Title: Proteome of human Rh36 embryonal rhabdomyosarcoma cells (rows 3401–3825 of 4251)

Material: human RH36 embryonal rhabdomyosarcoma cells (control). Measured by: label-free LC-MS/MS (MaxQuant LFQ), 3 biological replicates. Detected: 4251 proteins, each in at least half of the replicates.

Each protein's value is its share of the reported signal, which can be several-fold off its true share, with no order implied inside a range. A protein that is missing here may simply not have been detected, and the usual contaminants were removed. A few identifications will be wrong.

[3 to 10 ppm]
- AAR2 Protein AAR2 homolog
- ABCC4 ATP-binding cassette sub-family C member 4
- ABCD1 ATP-binding cassette sub-family D member 1
- ABCF3 ATP-binding cassette sub-family F member 3
- ABI1 Abl interactor 1
- ABI2 Abl interactor 2
- ABRAXAS2 BRISC complex subunit Abraxas 2
- ACACA Acetyl-CoA carboxylase 1
- ADAM10 Disintegrin and metalloproteinase domain-containing protein 10
- ADK Adenosine kinase
- AFF4 AF4/FMR2 family member 4
- AGRN Agrin
- AGTRAP Type-1 angiotensin II receptor-associated protein
- AIFM2 Ferroptosis suppressor protein 1
- AKAP1 A-kinase anchor protein 1, mitochondrial
- ALDH5A1 Succinate-semialdehyde dehydrogenase, mitochondrial
- ALPL Alkaline phosphatase, tissue-nonspecific isozyme
- ANAPC4 Anaphase-promoting complex subunit 4
- ANAPC5 Anaphase-promoting complex subunit 5
- ANO10 Anoctamin-10
- AP1B1 AP-1 complex subunit beta-1
- APLP2 Amyloid beta precursor like protein 2
- ARFGAP3 ADP-ribosylation factor GTPase-activating protein 3
- ARHGAP17 Rho GTPase-activating protein 17
- ARID1B AT-rich interactive domain-containing protein 1B
- ARL3 ADP-ribosylation factor-like protein 3
- ARL6IP4 ADP-ribosylation factor-like protein 6-interacting protein 4
- ARMC6 Armadillo repeat-containing protein 6
- ARRB1 Beta-arrestin-1
- ATL1 Atlastin-1
- ATM Serine-protein kinase ATM
- ATP1A3 Sodium/potassium-transporting ATPase subunit alpha-3
- ATP6V0A2 V-type proton ATPase 116 kDa subunit a 2
- ATP6V1F V-type proton ATPase subunit F
- ATPAF2 ATP synthase mitochondrial F1 complex assembly factor 2
- ATXN2 Ataxin-2
- BAG3 BAG family molecular chaperone regulator 3
- BAK1 Bcl-2 homologous antagonist/killer
- BCOR BCL-6 corepressor
- BDH2 Dehydrogenase/reductase SDR family member 6
- BET1L BET1-like protein
- BIRC6 Dual E2 ubiquitin-conjugating enzyme/E3 ubiquitin-protein ligase BIRC6
- BNIP1 Vesicle transport protein SEC20
- BOK Bcl-2-related ovarian killer protein
- BRAT1 Integrator complex assembly factor BRAT1
- BRD1 Bromodomain-containing protein 1
- BRK1 Protein BRICK1
- BUD13 BUD13 homolog
- C1orf52 UPF0690 protein C1orf52
- C8orf33 UPF0488 protein C8orf33
- CAB39 Calcium-binding protein 39
- CACTIN Splicing factor Cactin
- CALCOCO2 Calcium-binding and coiled-coil domain-containing protein 2
- CANT1 Soluble calcium-activated nucleotidase 1
- CARS2 Probable cysteine--tRNA ligase, mitochondrial
- CAVIN3 Caveolae-associated protein 3
- CBR3 Carbonyl reductase [NADPH] 3
- CBX8 Chromobox protein homolog 8
- CCDC141 Coiled-coil domain-containing protein 141
- CCDC59 Thyroid transcription factor 1-associated protein 26
- CCN1 CCN family member 1
- CD58 Lymphocyte function-associated antigen 3
- CDC23 Cell division cycle protein 23 homolog
- CDC42BPA Serine/threonine-protein kinase MRCK alpha
- CDC42EP3 Cdc42 effector protein 3
- CDCA7 Cell division cycle-associated protein 7
- CDK12 Cyclin-dependent kinase 12
- CDK2 Cyclin-dependent kinase 2
- CDK5 Cyclin-dependent kinase 5
- CDK5RAP1 Mitochondrial tRNA methylthiotransferase CDK5RAP1
- CDK7 Cyclin-dependent kinase 7
- CDKAL1 Threonylcarbamoyladenosine tRNA methylthiotransferase
- CDKN2AIP CDKN2A-interacting protein
- CDKN2AIPNL CDKN2AIP N-terminal-like protein
- CENPC Centromere protein C
- CERCAM Inactive glycosyltransferase 25 family member 3
- CHCHD10 Coiled-coil-helix-coiled-coil-helix domain-containing protein 10, mitochondrial
- CHLSN Protein cholesin
- CHMP3 Charged multivesicular body protein 3
- CHMP6 Charged multivesicular body protein 6
- CKM Creatine kinase M-type
- CKS1B Cyclin-dependent kinases regulatory subunit 1
- CLGN Calmegin
- CNN2 Calponin-2
- CNOT10 CCR4-NOT transcription complex subunit 10
- COG5 Conserved oligomeric Golgi complex subunit 5
- COQ3 Ubiquinone biosynthesis O-methyltransferase, mitochondrial
- COX16 Cytochrome c oxidase assembly protein COX16 homolog, mitochondrial
- CRELD1 Protein disulfide isomerase CRELD1
- CSNK1D Casein kinase I isoform delta
- CTAG1A Cancer/testis antigen 1
- CTAG2 Cancer/testis antigen 2
- CUTA Protein CutA
- CUTC Copper homeostasis protein cutC homolog
- CZIB CXXC motif containing zinc binding protein
- DAXX Death domain-associated protein 6
- DBR1 Lariat debranching enzyme
- DCAF1 DDB1- and CUL4-associated factor 1
- DCTPP1 dCTP pyrophosphatase 1
- DDX28 Probable ATP-dependent RNA helicase DDX28
- DECR2 Peroxisomal 2,4-dienoyl-CoA reductase [(3E)-enoyl-CoA-producing]
- DGAT1 Diacylglycerol O-acyltransferase 1
- DHPS Deoxyhypusine synthase
- DHRS7B Dehydrogenase/reductase SDR family member 7B
- DHX29 ATP-dependent RNA helicase DHX29
- DHX38 Pre-mRNA-splicing factor ATP-dependent RNA helicase PRP16
- DIS3 Exosome complex exonuclease RRP44
- DMAC2L ATP synthase subunit s, mitochondrial
- DNAJB14 DnaJ homolog subfamily B member 14
- DNAJB6 DnaJ homolog subfamily B member 6
- DNAJC17 DnaJ homolog subfamily C member 17
- DOK1 Docking protein 1
- DPP3 Dipeptidyl peptidase 3
- DPP9 Dipeptidyl peptidase 9
- ECHDC1 Ethylmalonyl-CoA decarboxylase
- EFR3A Protein EFR3 homolog A
- EIF4G3 Eukaryotic translation initiation factor 4 gamma 3
- ELP1 Elongator complex protein 1
- ELP2 Elongator complex protein 2
- ENG Endoglin
- ENOPH1 Enolase-phosphatase E1
- EPS15 Epidermal growth factor receptor substrate 15
- ERCC2 General transcription and DNA repair factor IIH helicase subunit XPD
- ERCC4 DNA repair endonuclease XPF
- ERI1 3'-5' exoribonuclease 1
- ERI3 ERI1 exoribonuclease 3
- EXD2 Exonuclease 3'-5' domain-containing protein 2
- EXOC4 Exocyst complex component 4
- EXOG Nuclease EXOG, mitochondrial
- FAH Fumarylacetoacetase
- FANCD2 Fanconi anemia group D2 protein
- FARP1 FERM, ARHGEF and pleckstrin domain-containing protein 1
- FAS Tumor necrosis factor receptor superfamily member 6
- FASTKD1 FAST kinase domain-containing protein 1, mitochondrial
- FAT1 Protocadherin Fat 1
- FBXL12 F-box/LRR-repeat protein 12
- FCGRT IgG receptor FcRn large subunit p51
- FHL2 Four and a half LIM domains protein 2
- FIBP Acidic fibroblast growth factor intracellular-binding protein
- FKBP1A Peptidyl-prolyl cis-trans isomerase FKBP1A
- FLAD1 FAD synthase
- FLCN Folliculin
- FOXJ3 Forkhead box protein J3
- FRG1 Protein FRG1
- FYN Tyrosine-protein kinase Fyn
- GAGE12F/GAGE12I/GAGE12G/… G antigen 12F
- GBE1 1,4-alpha-glucan-branching enzyme
- GCC2 GRIP and coiled-coil domain-containing protein 2
- GFPT2 Glutamine--fructose-6-phosphate aminotransferase [isomerizing] 2
- GINS3 DNA replication complex GINS protein PSF3
- GINS4 DNA replication complex GINS protein SLD5
- GLOD4 Glyoxalase domain-containing protein 4
- GNPDA1 Glucosamine-6-phosphate deaminase 1
- GOLPH3 Golgi phosphoprotein 3
- GORASP1 Golgi reassembly-stacking protein 1
- GOT2 Aspartate aminotransferase, mitochondrial
- GSDME Gasdermin-E
- GSTM2 Glutathione S-transferase Mu 2
- GSTZ1 Maleylacetoacetate isomerase
- GTF2B Transcription initiation factor IIB
- GTPBP6 Putative GTP-binding protein 6
- GUK1 Guanylate kinase
- HDHD3 Haloacid dehalogenase-like hydrolase domain-containing protein 3
- HHIP Hedgehog-interacting protein
- HPF1 Histone PARylation factor 1
- HRC Sarcoplasmic reticulum histidine-rich calcium-binding protein
- HS6ST2 Heparan-sulfate 6-O-sulfotransferase 2
- HSD17B7 3-keto-steroid reductase/17-beta-hydroxysteroid dehydrogenase 7
- HSPA14 Heat shock 70 kDa protein 14
- HTATIP2 Protein HTATIP2
- IGF1R Insulin-like growth factor 1 receptor
- ISG20L2 Interferon-stimulated 20 kDa exonuclease-like 2
- ITM2C Integral membrane protein 2C
- JMJD1C Probable JmjC domain-containing histone demethylation protein 2C
- JPT2 Jupiter microtubule associated homolog 2
- KIF11 Kinesin-like protein KIF11
- KIF23 Kinesin-like protein KIF23
- KIFC1 Kinesin-like protein KIFC1
- KNTC1 Kinetochore-associated protein 1
- LAMA4 Laminin subunit alpha-4
- LAMB2 Laminin subunit beta-2
- LARP4B La-related protein 4B
- LGMN Legumain
- LIAS Lipoyl synthase, mitochondrial
- LLGL1 Lethal(2) giant larvae protein homolog 1
- LMCD1 LIM and cysteine-rich domains protein 1
- LPP Lipoma-preferred partner
- LRIF1 Ligand-dependent nuclear receptor-interacting factor 1
- LYRM4 LYR motif-containing protein 4
- LZIC Protein LZIC
- MACROH2A2 Core histone macro-H2A.2
- MALSU1 Mitochondrial assembly of ribosomal large subunit protein 1
- MAN2B2 Epididymis-specific alpha-mannosidase
- MANBAL Protein MANBAL
- MAP1LC3B/MAP1LC3B2 Microtubule-associated protein 1 light chain 3 beta
- MAP2 Microtubule-associated protein 2
- MAP3K20 Mitogen-activated protein kinase kinase kinase 20
- MAT2B Methionine adenosyltransferase 2 subunit beta
- MBD2 Methyl-CpG-binding domain protein 2
- MEAF6 Chromatin modification-related protein MEAF6
- MED1 Mediator of RNA polymerase II transcription subunit 1
- MED10 Mediator of RNA polymerase II transcription subunit 10
- MED16 Mediator of RNA polymerase II transcription subunit 16
- MED25 Mediator of RNA polymerase II transcription subunit 25
- MED27 Mediator of RNA polymerase II transcription subunit 27
- MED28 Mediator of RNA polymerase II transcription subunit 28
- MEGF10 Multiple epidermal growth factor-like domains protein 10
- MEN1 Menin
- METAP1D Methionine aminopeptidase 1D, mitochondrial
- METTL8 tRNA N(3)-cytidine methyltransferase METTL8, mitochondrial
- MFSD5 Molybdate-anion transporter
- MGA MAX gene-associated protein
- MICAL1 [F-actin]-monooxygenase MICAL1
- MIOS GATOR2 complex protein MIOS
- MME Neprilysin
- MMS19 MMS19 nucleotide excision repair protein homolog
- MRGBP MRG/MORF4L-binding protein
- MSMO1 Methylsterol monooxygenase 1
- MSRB2 Methionine-R-sulfoxide reductase B2, mitochondrial
- MTAP S-methyl-5'-thioadenosine phosphorylase
- MTERF4 Transcription termination factor 4, mitochondrial
- MTF2 Metal-response element-binding transcription factor 2
- MTFR1L Mitochondrial fission regulator 1-like
- MTG2 Mitochondrial ribosome-associated GTPase 2
- MTMR6 Phosphatidylinositol-3,5-bisphosphate 3-phosphatase MTMR6
- MTRES1 Mitochondrial transcription rescue factor 1
- MYH6 Myosin-6
- MYO5A Unconventional myosin-Va
- NCAPD3 Condensin-2 complex subunit D3
- NCOR2 Nuclear receptor corepressor 2
- NCS1 Neuronal calcium sensor 1
- NDEL1 Nuclear distribution protein nudE-like 1
- NDUFS4 NADH dehydrogenase [ubiquinone] iron-sulfur protein 4, mitochondrial
- NDUFV3 NADH dehydrogenase [ubiquinone] flavoprotein 3, mitochondrial
- NKRF NF-kappa-B-repressing factor
- NME4 Nucleoside diphosphate kinase, mitochondrial
- NMNAT1 Nicotinamide/nicotinic acid mononucleotide adenylyltransferase 1
- NOMO1 BOS complex subunit NOMO1
- NOP9 Nucleolar protein 9
- NOSIP Nitric oxide synthase-interacting protein
- NRBP1 Nuclear receptor-binding protein
- NUBPL Iron-sulfur cluster transfer protein NUBPL
- NUDT2 Bis(5'-nucleosyl)-tetraphosphatase [asymmetrical]
- NUDT4/NUDT11/NUDT10 Diphosphoinositol polyphosphate phosphohydrolase 2
- OAS2 2'-5'-oligoadenylate synthase 2
- OLFML2B Olfactomedin-like protein 2B
- ORC4 Origin recognition complex subunit 4
- OSBPL3 Oxysterol-binding protein-related protein 3
- OSBPL9 Oxysterol-binding protein-related protein 9
- OSTM1 Osteopetrosis-associated transmembrane protein 1
- P3H2 Prolyl 3-hydroxylase 2
- PAAF1 Proteasomal ATPase-associated factor 1
- PBX1 Pre-B-cell leukemia transcription factor 1
- PEPD Xaa-Pro dipeptidase
- PEX16 Peroxisomal membrane protein PEX16
- PFDN4 Prefoldin subunit 4
- PGM2L1 Glucose 1,6-bisphosphate synthase
- PHF3 PHD finger protein 3
- PIGG GPI ethanolamine phosphate transferase 2, catalytic subunit
- PIP4K2B Phosphatidylinositol 5-phosphate 4-kinase type-2 beta
- PIP4K2C Phosphatidylinositol 5-phosphate 4-kinase type-2 gamma
- PIP4P2 Type 2 phosphatidylinositol 4,5-bisphosphate 4-phosphatase
- PKMYT1 Membrane-associated tyrosine- and threonine-specific cdc2-inhibitory kinase
- PLAT Tissue-type plasminogen activator
- PLAU Urokinase-type plasminogen activator
- PLCG1 1-phosphatidylinositol 4,5-bisphosphate phosphodiesterase gamma-1
- PMS1 PMS1 protein homolog 1
- PNKD Probable thioesterase PNKD
- PNPLA4 Patatin-like phospholipase domain-containing protein 4
- POLD2 DNA polymerase delta subunit 2
- POLR1F DNA-directed RNA polymerase I subunit RPA43
- POP7 Ribonuclease P protein subunit p20
- PPFIA1 Liprin-alpha-1
- PPID Peptidyl-prolyl cis-trans isomerase D
- PPP2CA Serine/threonine-protein phosphatase 2A catalytic subunit alpha isoform
- PPP4C Serine/threonine-protein phosphatase 4 catalytic subunit
- PRCC Proline-rich protein PRCC
- PRIM1 DNA primase small subunit
- PRKAG1 5'-AMP-activated protein kinase subunit gamma-1
- PRKD1 Serine/threonine-protein kinase D1
- PRMT3 Protein arginine N-methyltransferase 3
- PRNP Major prion protein
- PRRC2B Protein PRRC2B
- PSME3IP1 PSME3-interacting protein
- PSME4 Proteasome activator complex subunit 4
- PSMG1 Proteasome assembly chaperone 1
- PSMG2 Proteasome assembly chaperone 2
- PSPH Phosphoserine phosphatase
- PTAR1 Protein prenyltransferase alpha subunit repeat-containing protein 1
- PTP4A2 Protein tyrosine phosphatase type IVA 2
- PTPMT1 Phosphatidylglycerophosphatase and protein-tyrosine phosphatase 1
- PUM2 Pumilio homolog 2
- PYGM Glycogen phosphorylase, muscle form
- PYM1 Partner of Y14 and mago
- QPCTL Glutaminyl-peptide cyclotransferase-like protein
- RAB11FIP5 Rab11 family-interacting protein 5
- RAB24 Ras-related protein Rab-24
- RAB31 Ras-related protein Rab-31
- RABGAP1 Rab GTPase-activating protein 1
- RABGGTB Geranylgeranyl transferase type-2 subunit beta
- RAI1 Retinoic acid-induced protein 1
- RAMAC RNA guanine-N7 methyltransferase activating subunit
- RASA3 Ras GTPase-activating protein 3
- RB1 Retinoblastoma-associated protein
- RBM34 RNA-binding protein 34
- REPIN1 DNA-binding protein REPIN1
- RETREG2 Reticulophagy regulator 2
- RFX1 MHC class II regulatory factor RFX1
- RGS17 Regulator of G-protein signaling 17
- RHBDD1 Rhomboid-related protein 4
- RIOX1 Ribosomal oxygenase 1
- RIOX2 Ribosomal oxygenase 2
- RNASEH2B Ribonuclease H2 subunit B
- ROCK2 Rho-associated protein kinase 2
- RP2 Protein XRP2
- RPAP3 RNA polymerase II-associated protein 3
- RPL36AL Ribosomal protein eL42-like
- RPP25L Ribonuclease P protein subunit p25-like protein
- RPRD1A Regulation of nuclear pre-mRNA domain-containing protein 1A
- RPS19BP1 Active regulator of SIRT1
- RPS27L Ribosomal protein eS27-like
- RPS6KA3 Ribosomal protein S6 kinase alpha-3
- RPUSD4 Pseudouridylate synthase RPUSD4, mitochondrial
- RSBN1L Lysine-specific demethylase RSBN1L
- RSRC2 Arginine/serine-rich coiled-coil protein 2
- RTCA RNA 3'-terminal phosphate cyclase
- RTN4IP1 NAD(P)H oxidoreductase RTN4IP1, mitochondrial
- RUNX1 Runt-related transcription factor 1
- RUNX2 Runt-related transcription factor 2
- RWDD4 RWD domain-containing protein 4
- SAP130 Histone deacetylase complex subunit SAP130
- SAP30 Histone deacetylase complex subunit SAP30
- SAP30BP SAP30-binding protein
- SAR1B Small COPII coat GTPase SAR1B
- SCML2 Sex comb on midleg-like protein 2
- SCPEP1 Retinoid-inducible serine carboxypeptidase
- SEC11C Signal peptidase complex catalytic subunit SEC11C
- SEC22A Vesicle-trafficking protein SEC22a
- SEC23B Protein transport protein Sec23B
- SEC61A2 Protein transport protein Sec61 subunit alpha isoform 2
- SELENOK Selenoprotein K
- SEPHS1 Selenide, water dikinase 1
- SERPINB7 Serpin B7
- SGCE Epsilon-sarcoglycan
- SH3BGRL Adapter SH3BGRL
- SKIC2 Superkiller complex protein 2
- SKIC3 Superkiller complex protein 3
- SLC25A19 Mitochondrial thiamine pyrophosphate carrier
- SLC25A32 Solute carrier family 25 member 32
- SLC37A4 Glucose-6-phosphate exchanger SLC37A4
- SLC39A1 Zinc transporter ZIP1
- SLC44A1 Choline transporter-like protein 1
- SLC44A2 Choline transporter-like protein 2
- SLK STE20-like serine/threonine-protein kinase
- SMAD1 Mothers against decapentaplegic homolog 1
- SMPD1 Sphingomyelin phosphodiesterase
- SNRNP27 U4/U6.U5 small nuclear ribonucleoprotein 27 kDa protein
- SNX8 Sorting nexin-8
- SP1 Transcription factor Sp1
- SPRY4 Protein sprouty homolog 4
- SPRYD7 SPRY domain-containing protein 7
- SQSTM1 Sequestosome-1
- SRA1 Steroid receptor RNA activator 1
- STC2 Stanniocalcin-2
- STX10 Syntaxin-10
- STX8 Syntaxin-8
- SUOX Sulfite oxidase, mitochondrial
- SUPT4H1 Transcription elongation factor SPT4
- SYT1 Synaptotagmin-1
- TAF8 Transcription initiation factor TFIID subunit 8
- TAP1 Antigen peptide transporter 1
- TBC1D5 TBC1 domain family member 5
- TBP TATA-box-binding protein
- TENM3 Teneurin-3
- TERT Telomerase reverse transcriptase
- TFAP4 Transcription factor AP-4
- TIPRL TIP41-like protein
- TMEM106B Transmembrane protein 106B
- TMEM147 BOS complex subunit TMEM147
- TMEM38B Trimeric intracellular cation channel type B
- TMEM41A Transmembrane protein 41A
- TMOD3 Tropomodulin-3
- TOM1 Target of Myb1 membrane trafficking protein
- TP53I3 Quinone oxidoreductase PIG3
- TRAPPC3 Trafficking protein particle complex subunit 3
- TRIM25 E3 ubiquitin/ISG15 ligase TRIM25
- TRIP4 Activating signal cointegrator 1
- TSSC4 U5 small nuclear ribonucleoprotein TSSC4
- TTC19 Tetratricopeptide repeat protein 19, mitochondrial
- TUSC3 Dolichyl-diphosphooligosaccharide--protein glycosyltransferase subunit TUSC3
- TWF1 Twinfilin-1
- TXNRD1 Thioredoxin reductase 1, cytoplasmic
- TYMS Thymidylate synthase
- UAP1 UDP-N-acetylhexosamine pyrophosphorylase
- UBE2A Ubiquitin-conjugating enzyme E2 A
- UBE2H Ubiquitin-conjugating enzyme E2 H
- UBE2K Ubiquitin-conjugating enzyme E2 K
- UBE2O (E3-independent) E2 ubiquitin-conjugating enzyme
- UBE2Z Ubiquitin-conjugating enzyme E2 Z
- UFM1 Ubiquitin-fold modifier 1
- ULBP1/ULBP3 UL16-binding protein 1
- USF2 Upstream stimulatory factor 2
- USP10 Ubiquitin carboxyl-terminal hydrolase 10
- USP22 Ubiquitin carboxyl-terminal hydrolase 22
- VAMP2 Vesicle-associated membrane protein 2
- VPS52 Vacuolar protein sorting-associated protein 52 homolog
- VTI1A Vesicle transport through interaction with t-SNAREs homolog 1A
- WASHC2A/WASHC2C WASH complex subunit 2A
- WASHC4 WASH complex subunit 4
- WDR70 WD repeat-containing protein 70
- WDR77 Methylosome protein WDR77
- ZC3H4 Zinc finger CCCH domain-containing protein 4
- ZCCHC8 Zinc finger CCHC domain-containing protein 8
- ZCCHC9 Zinc finger CCHC domain-containing protein 9
- ZDHHC13 Palmitoyltransferase ZDHHC13
- ZDHHC17 Palmitoyltransferase ZDHHC17
- ZDHHC3 Palmitoyltransferase ZDHHC3
- ZGPAT Zinc finger CCCH-type with G patch domain-containing protein
- ZNF143 Zinc finger protein 143
- ZNF185 Zinc finger protein 185
- ZNF30 Zinc finger protein 30
- ZNF362 Zinc finger protein 362
- ZNF428 Zinc finger protein 428
- ZNF532 Zinc finger protein 532
- ZNF740 Zinc finger protein 740